XPO7, Exportin-7 in Homo sapiens (entries 1 to 295 of 887)

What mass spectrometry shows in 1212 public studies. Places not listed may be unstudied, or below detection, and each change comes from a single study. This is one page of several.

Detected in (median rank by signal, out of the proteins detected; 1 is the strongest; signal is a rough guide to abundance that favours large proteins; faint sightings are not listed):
reticulocytes [#52 of 1200 (1 study)]
bone marrow reticulocytes [#71 of 1700 (1 study)]
mammary xenograft tumor (Homo sapiens with Mus musculus) [#180 of 8100 (1 study)]
KBM-7 cells [#400 of 7500 (1 study)]
COR-L24 cells [#420 of 8500 (1 study)]
cervical squamous cell carcinoma cells [#370 of 6300 (1 study)]
amnion [#220 of 2100 (1 study)]
GSC456 glioblastoma stem cells [#410 of 7000 (1 study)]
low-grade serous ovarian cancer cells [#320 of 3400 (1 study)]
MEL202 R625G-DEG cells [#500 of 7900 (1 study)]
SNU-C5 cells (Homo sapiens with Escherichia coli) [#540 of 9100 (1 study)]
HCT-15 cells [#430 of 5400 (1 study)]
K029A cells [#480 of 6600 (1 study)]
SNU-C5 cells [#560 of 8000 (1 study)]
NALM-6 cells [#620 of 8100 (1 study)]
LM2 cells [#610 of 7400 (1 study)]
pleura [#530 of 5500 (1 study)]
iPSC-derived neuronal cells [#630 of 7600 (1 study)]
ovarian clear cell carcinoma cells [#560 of 6100 (1 study)]
iPSC-derived neural cells [#660 of 8300 (1 study)]
HEK293 Flp-In cells [#680 of 8400 (1 study)]
92-1 cells [#400 of 2900 (1 study)]
CA1 region of hippocampus [#550 of 5300 (1 study)]
MRC-5 cells (Homo sapiens with Simian adenovirus Y25 with Severe acute respiratory syndrome coronavirus 2) [#590 of 5900 (1 study)]
giant cell tumor of bone cells [#660 of 7000 (1 study)]
lentoid bodies [#730 of 8700 (1 study)]
sperm [#410 of 2600 (9 studies, middle half 300 to 570)]
A549-hACE2 cells (Homo sapiens with Severe acute respiratory syndrome coronavirus 2) [#670 of 6700 (1 study)]
A549-hACE2 cells [#680 of 6700 (1 study)]
NCI-H1568 cells [#700 of 7200 (1 study)]
MCF7-TR cells [#470 of 3100 (1 study)]
red blood cells [#230 of 760 (5 studies, 120 to 280)]
iPS cells [#500 of 3400 (5 studies, 410 to 1600)]
Flp-In T-REx 293 cells [#820 of 8300 (1 study)]
organotypic epidermis [#740 of 6700 (1 study)]
retinal pigment epithelium [#770 of 7100 (1 study)]
TEX cells [#760 of 6800 (1 study)]
cultured cancer cells [#840 of 8300 (1 study)]
UPMD2 cells [#520 of 3200 (1 study)]
SCC13 cells [#620 of 4400 (1 study)]
293T cells (Homo sapiens with Severe acute respiratory syndrome coronavirus 2) [#820 of 7600 (1 study)]
D283 Med cells [#930 of 9600 (1 study)]
HCCLM3 cells [#730 of 5800 (1 study)]
NIH:OVCAR-3 cells [#690 of 4900 (1 study)]
Ewing sarcoma xenograft tumors (Homo sapiens with Mus musculus) [#730 of 5600 (1 study)]
embryonic stem cells [#840 of 7200 (5 studies, 630 to 1500)]
cerebral thrombus [#230 of 530 (1 study)]
NCI-H929 cells [#920 of 8500 (1 study)]
Flp-In 293 cells [#880 of 7700 (1 study)]
PNT1A cells [#730 of 5300 (1 study)]
Hep3B2.1-7 cells [#820 of 6600 (1 study)]
medulloblastoma tumor [#920 of 8300 (1 study)]
lymphoma cell lines [#980 of 9100 (1 study)]
iPSC-derived retinal pigment epithelium [#890 of 7600 (1 study)]
A549 cells (Homo sapiens with Human adenovirus C serotype 5) [#770 of 5600 (1 study)]
THP-1 macrophages (Homo sapiens with Vaccinia virus) [#900 of 7200 (1 study)]
A549 cells (Homo sapiens with Simian adenovirus Y25 with Severe acute respiratory syndrome coronavirus 2) [#850 of 6400 (1 study)]
A549 cells (Homo sapiens with Influenza B virus) [#780 of 5300 (1 study)]
mesangial cells [#880 of 6800 (1 study)]
KM12L4a cells [#800 of 5600 (1 study)]
NT2-D1 cells [#750 of 4800 (1 study)]
stem cell-derived cerebral organoids [#810 of 5600 (1 study)]
cortical organoids [#760 of 4900 (4 studies, 450 to 980)]
medulloblastoma [#960 of 7700 (2 studies, 890 to 1000)]
SK-N-BE(2) cells [#890 of 6600 (2 studies, 880 to 900)]
pelvis bone marrow [#820 of 5500 (1 study)]
entorhinal cortex [#770 of 4800 (1 study)]
LS180 cells [#1200 of 11000 (1 study)]
embryoid bodies [#950 of 7200 (1 study)]
stem cell-derived cardiomyocyte aggregates [#700 of 4000 (1 study)]
KM12SM cells [#930 of 6700 (1 study)]
ARPE-19 cells [#920 of 6600 (2 studies, 720 to 1100)]
LNCaP AI cells [#940 of 6700 (1 study)]
PSN1 cells [#1100 of 8900 (1 study)]
perirhinal cortex [#810 of 4900 (1 study)]
BT-549 cells [#890 of 5900 (4 studies, 600 to 950)]
synovial membrane [#970 of 7000 (1 study)]
NB1 cells [#1100 of 8300 (2 studies, 540 to 1600)]
melanoma [#1000 of 7300 (3 studies, 950 to 1500)]
osteosarcoma cells [#1000 of 7100 (1 study)]
lymphoblastoid cells [#710 of 3600 (2 studies, 580 to 850)]
MCF7 and T47D cells [#1000 of 7400 (1 study)]
blood [#370 of 950 (3 studies, 83 to 580)]
vertebra bone marrow [#880 of 5400 (1 study)]
Calu-3 cells (Homo sapiens with Severe acute respiratory syndrome coronavirus 2) [#1000 of 7400 (4 studies, 690 to 2000)]
SK-N-BE(2) cells (Homo sapiens with Human alphaherpesvirus 3) [#900 of 5600 (1 study)]
IGROV1 cells [#870 of 5200 (1 study)]
SW1710 cells [#610 of 2500 (1 study)]
SKM-1 cells [#940 of 6000 (1 study)]
pancreatic stroma [#890 of 5300 (1 study)]
OE19 cells [#700 of 3200 (1 study)]
platelets [#720 of 3500 (5 studies, 490 to 2100)]
22Rv1 cells [#880 of 5200 (7 studies, 560 to 2700)]
Ewing sarcoma cells [#1000 of 7300 (1 study)]
MDA-MB-468 cells [#960 of 6200 (4 studies, 590 to 1400)]
SaOS-2 cells [#1000 of 7000 (1 study)]
MRC-5 cells [#730 of 3500 (3 studies, 580 to 2400)]
Hs 766T cells [#650 of 2700 (1 study)]
JJN-3 cells [#1100 of 8400 (1 study)]
MIA PaCa-2 cells [#930 of 5600 (10 studies, middle half 700 to 1300)]
KYSE-270 cells [#1100 of 8300 (1 study)]
A673 cells [#960 of 5900 (2 studies, 910 to 1000)]
Huh7 cells (Homo sapiens with MERS coronavirus) [#1000 of 6900 (1 study)]
SNU-423 cells [#1000 of 6600 (1 study)]
Ishikawa cells [#920 of 5400 (2 studies, 91 to 1800)]
CaOV3 cells [#900 of 5000 (1 study)]
ME-1 cells [#960 of 5800 (1 study)]
peripheral blood mononuclear cells [#980 of 5900 (5 studies, 570 to 2300)]
UPMM2 cells [#700 of 3000 (1 study)]
UPMM3 cells [#720 of 3200 (1 study)]
T24 cells [#1100 of 7700 (2 studies, 720 to 1500)]
kidney tubular epithelial cells [#1200 of 9200 (1 study)]
kidney tubulointerstitium [#1100 of 6800 (1 study)]
iPSC-derived cardioids [#880 of 4600 (1 study)]
naive pluripotent stem cells [#860 of 4300 (1 study)]
U1 cells (Homo sapiens with Human immunodeficiency virus 1) [#1000 of 6400 (1 study)]
midbrain organoids [#870 of 4400 (2 studies, 760 to 970)]
SUIT-2 cells [#660 of 2500 (1 study)]
RC-K8 cells [#1200 of 7800 (1 study)]
iPSC-derived cardiac cells [#1100 of 6800 (1 study)]
Jurkat cells [#1100 of 6200 (17 studies, middle half 860 to 1600)]
MDA-MB-231-LM2 cells [#1000 of 5600 (1 study)]
PL-21 cells [#1000 of 5700 (1 study)]
SIG-M5 cells [#1000 of 5800 (1 study)]
LS1034 cells [#1200 of 7900 (1 study)]
Huh7 cells (Homo sapiens with SARS coronavirus) [#1100 of 6500 (1 study)]
Huh7 cells (Homo sapiens with Severe acute respiratory syndrome coronavirus 2) [#1200 of 7600 (1 study)]
iPSC-derived astrocytes (Homo sapiens with JC polyomavirus) [#1200 of 7600 (1 study)]
BT-20 cells [#1100 of 6000 (2 studies, 1000 to 1100)]
Panc 10.05 cells [#1000 of 5500 (1 study)]
hESC-derived organoids [#1200 of 7200 (1 study)]
OECM-1 cells [#1100 of 6700 (1 study)]
SW1990 cells [#1200 of 7000 (1 study)]
LM3 cells [#1000 of 5300 (1 study)]
Purkinje cells [#820 of 3400 (1 study)]
SW480 cells [#1200 of 6700 (8 studies, middle half 990 to 1700)]
GP2d cells [#1100 of 6200 (1 study)]
P12-ICHIKAWA cells [#820 of 3300 (1 study)]
placenta barrier model [#1200 of 7000 (1 study)]
PC-3 cells [#1100 of 5800 (10 studies, middle half 940 to 1800)]
EOL-1 cells [#1100 of 5900 (1 study)]
dermal microvascular endothelial cells [#1200 of 6700 (2 studies, 1000 to 1300)]
UM-UC-3 cells [#930 of 4100 (2 studies, 620 to 1200)]
A549 cells (Homo sapiens with Severe acute respiratory syndrome coronavirus 2) [#990 of 4500 (3 studies, 810 to 2800)]
OVSAHO cells [#1000 of 5000 (1 study)]
K562 cells [#1100 of 5900 (23 studies, middle half 640 to 1500)]
HPAC cells [#970 of 4300 (2 studies, 930 to 1000)]
skull bone marrow [#980 of 4300 (1 study)]
U937 cells [#1100 of 5800 (5 studies, 500 to 1600)]
H9 embryonic stem cells [#1000 of 4600 (1 study)]
RD cells [#1300 of 7700 (2 studies, 1000 to 1600)]
HEK293A cells [#990 of 4400 (1 study)]
H460 cells [#1200 of 6500 (1 study)]
bladder cancer cell lines [#1000 of 4900 (1 study)]
TT cells [#1300 of 8100 (1 study)]
osteoblasts [#1300 of 7100 (1 study)]
pancreatic stellate cells [#980 of 4200 (1 study)]
WM239A cells [#1300 of 7200 (1 study)]
iPSC-derived midbrain progenitor cells [#1200 of 6700 (1 study)]
A549 cells [#1200 of 6300 (26 studies, middle half 880 to 1800)]
bone marrow mesenchymal stem cells [#1100 of 5500 (2 studies)]
hTERT RPE-1 cells [#1300 of 7100 (3 studies, 840 to 2300)]
memory T cells [#1100 of 5500 (1 study)]
PL45 cells [#760 of 2500 (1 study)]
OCI-AML2 cells [#1100 of 5200 (2 studies, 1100 to 1200)]
hippocampal graft (Homo sapiens with Mus musculus) [#1300 of 7600 (1 study)]
trophectoderm-like cells [#1400 of 8600 (1 study)]
RKO cells [#1200 of 5600 (8 studies, middle half 1000 to 1300)]
THP-1 cells (Homo sapiens with Semliki Forest virus) [#1100 of 4900 (1 study)]
OCI-Ly1 cells [#1400 of 7900 (1 study)]
induced pluripotent stem cells [#1300 of 7000 (20 studies, middle half 940 to 1500)]
OCI-AML5 cells [#1200 of 5900 (1 study)]
Caco-2 cells [#1100 of 5200 (5 studies, 1000 to 2100)]
SW620 cells [#1300 of 6500 (5 studies, 1100 to 1700)]
peripheral blood leukemia cells [#1200 of 5600 (3 studies, 860 to 1300)]
intervertebral disc [#580 of 1400 (1 study)]
ovarian tumor [#1300 of 7300 (3 studies, 1200 to 2200)]
enteroids [#1300 of 6300 (1 study)]
SUIT-2.028 cells [#660 of 1700 (1 study)]
OE33 cells [#1100 of 4600 (2 studies, 1000 to 1100)]
HPDE cells [#800 of 2500 (1 study)]
blood platelets [#800 of 2600 (4 studies, 580 to 1200)]
MOLT-4 cells [#1200 of 5600 (2 studies, 1100 to 1300)]
pelvis [#1200 of 5400 (1 study)]
paraganglioma [#930 of 3500 (1 study)]
KG-1a cells [#1200 of 6000 (1 study)]
naive T cells [#1200 of 5400 (1 study)]
anterior lens capsule [#1200 of 5500 (1 study)]
HAP1 cells [#1400 of 7000 (12 studies, middle half 930 to 2000)]
pancreatic neuroendocrine neoplasm [#1400 of 7000 (1 study)]
Caco-2 cells (Homo sapiens with Severe acute respiratory syndrome coronavirus 2) [#1200 of 5200 (3 studies, 1100 to 1400)]
BT-474 cells [#1200 of 5800 (4 studies, 760 to 1600)]
A549 cells (Homo sapiens with Influenza A virus) [#1400 of 7100 (4 studies, 750 to 1800)]
tumor pericytes [#1200 of 5600 (1 study)]
MEG-01 cells [#1400 of 7300 (2 studies, 1200 to 1600)]
MM6 cells [#1300 of 5900 (1 study)]
1BR3-hTERT cells [#1400 of 7400 (1 study)]
LOUCY cells [#1000 of 3600 (1 study)]
KM12C cells [#1400 of 6800 (1 study)]
LX-2 cells [#1400 of 7300 (2 studies, 1400 to 1500)]
VCaP cells [#1300 of 6300 (2 studies, 770 to 1900)]
SK-OV-3 cells [#1200 of 4800 (3 studies, 880 to 1200)]
CHME3 cells [#1000 of 3800 (1 study)]
NT2 cells [#1300 of 6100 (2 studies, 1100 to 1500)]
peripheral blood AML blasts [#1200 of 5500 (1 study)]
ALL-SIL cells [#960 of 3300 (1 study)]
SCaBER cells [#1200 of 5400 (1 study)]
hippocampus [#1200 of 4800 (3 studies, 760 to 1700)]
UT-7 cells [#1300 of 5900 (1 study)]
neuroblastoma cells [#1000 of 3800 (1 study)]
PLB-985 cells [#1300 of 5900 (1 study)]
MKL-1 cells (Homo sapiens with Merkel cell polyomavirus) [#1100 of 3900 (1 study)]
cortical plate [#860 of 2600 (1 study)]
HFFF2 cells (Homo sapiens with Human betaherpesvirus 5) [#1400 of 6800 (1 study)]
skin mast cells [#920 of 2900 (1 study)]
neural stem cell spheroids [#880 of 2600 (1 study)]
liver sinusoidal endothelial cells [#1400 of 6800 (1 study)]
neural progenitor cells [#1500 of 7300 (3 studies, 1400 to 2500)]
Burkitt lymphoma tumor [#1200 of 4900 (1 study)]
testis [#1100 of 3900 (2 studies, 790 to 1300)]
adipose tissue mast cells [#930 of 3000 (1 study)]
THP-1 macrophages [#1200 of 4800 (8 studies, middle half 1000 to 1300)]
SK-MEL-28 cells [#1800 of 11000 (1 study)]
HL-60 cells [#1300 of 5400 (5 studies, 940 to 2400)]
iPSC-derived dopaminergic neurons [#1600 of 8800 (1 study)]
Huh7 cells [#1500 of 7400 (9 studies, middle half 1200 to 3100)]
mammary epithelial and breast cancer cell lines [#1100 of 4300 (1 study)]
vertebra [#1300 of 5700 (1 study)]
MV4-11 cells [#1400 of 6300 (6 studies, 940 to 1800)]
infected red blood cells (Plasmodium falciparum with Homo sapiens) [#760 of 1900 (1 study)]
ChiPS4 cells [#1100 of 3900 (1 study)]
BE(2)-C cells [#1300 of 5400 (2 studies, 610 to 2000)]
CD34+ hematopoietic stem/progenitor cells [#1500 of 7000 (1 study)]
TIG-3 cells [#1400 of 6700 (1 study)]
tumor [#1400 of 6200 (1 study)]
1321N1 cells [#1800 of 11000 (1 study)]
bile [#790 of 2000 (2 studies, 450 to 1100)]
Kasumi-1 cells [#1200 of 4500 (3 studies, 740 to 1400)]
BT40 cells [#1200 of 4600 (1 study)]
HFFF-TERT fibroblasts (Homo sapiens with Human betaherpesvirus 5) [#1500 of 7000 (2 studies, 1400 to 1500)]
SW48 cells [#1000 of 3400 (1 study)]
kidney tubules [#1200 of 5000 (1 study)]
intestinal organoid monolayers (Homo sapiens with microbial community) [#1400 of 6300 (1 study)]
surgical drain fluid [#730 of 1700 (1 study)]
activated CD4+ T cells [#1000 of 3400 (1 study)]
SK-BR-3 cells [#1300 of 5600 (3 studies, 1000 to 2900)]
U-87 MG cells [#1300 of 5200 (4 studies, 1100 to 3100)]
HEL cells [#1300 of 5500 (1 study)]
SH-SY5Y cells [#1500 of 7100 (15 studies, middle half 730 to 1700)]
induced regulatory T cells [#1100 of 3500 (1 study)]
CFPAC-1 cells [#860 of 2300 (1 study)]
gastric cancer cell lines [#1600 of 7500 (1 study)]
MFM223 and MDA-MB-231 cells [#1500 of 6900 (1 study)]
OKF6/TERT1 cells [#1200 of 4100 (1 study)]
pancreatic duct-like organoids [#1300 of 5200 (2 studies)]
OVCAR-8 cells [#1400 of 6300 (2 studies, 1200 to 1700)]
SD-1 cells [#1400 of 5700 (1 study)]
Mono-Mac-6 cells [#1400 of 6000 (1 study)]
293T cells [#1300 of 5400 (2 studies, 850 to 1800)]
OCI-AML3 cells [#1200 of 4300 (3 studies, 1100 to 2000)]
NCI-H660 cells [#1800 of 9500 (1 study)]
lung microvascular endothelial cells [#1200 of 4600 (1 study)]
LN-229 cells [#820 of 2000 (2 studies, 460 to 1200)]
A2780 cells [#1600 of 7300 (3 studies, 880 to 2400)]
thrombus [#780 of 1800 (2 studies, 630 to 920)]
iPSC-derived cortical neurons [#1400 of 5500 (2 studies, 650 to 2100)]
HEK293 cells [#1400 of 5900 (48 studies, middle half 1000 to 1900)]
premotor cortex [#1100 of 3700 (1 study)]
temporal cortex [#1300 of 4800 (2 studies, 1100 to 1500)]
neural stem cells [#1700 of 8400 (2 studies, 990 to 2400)]
HEL92.1.7 cells [#1400 of 5800 (1 study)]
T-REx-293 cells [#1600 of 7100 (2 studies, 840 to 2300)]
MOLM-13 cells [#1300 of 4800 (4 studies, 740 to 1700)]
colon organoids [#1400 of 5400 (2 studies, 780 to 2000)]
hepatic progenitor cells [#1100 of 3400 (1 study)]
mature monocyte-derived dendritic cells [#1200 of 3800 (1 study)]
HSB-2 cells [#1100 of 3300 (1 study)]
HepAD38 cells [#1300 of 4400 (1 study)]
LP-1 cells [#1700 of 8100 (1 study)]
CD4+CCR6+ T cells [#1300 of 5000 (1 study)]
PEER cells [#1100 of 3400 (1 study)]
skin tumor [#1500 of 6500 (1 study)]
differentiated neural progenitor cells [#1500 of 5900 (1 study)]
T2 cells [#1300 of 4700 (1 study)]
sputum [#820 of 1800 (1 study)]
honeycomb cyst airway [#1100 of 3500 (1 study)]
cerebral organoids [#1500 of 6100 (7 studies, 930 to 4100)]
prostate cancer organoids [#1600 of 7100 (1 study)]
ventricular zone [#980 of 2600 (1 study)]
QBI-293 cells [#1600 of 7000 (1 study)]
KCNR cells [#1800 of 8700 (1 study)]
KARPAS-45 cells [#1100 of 3400 (1 study)]
colorectal cancer organoids [#1500 of 6200 (3 studies, 1100 to 1700)]
HPNE cells [#1400 of 4900 (1 study)]
iPSC-derived neurons [#1600 of 6800 (6 studies, 1100 to 2300)]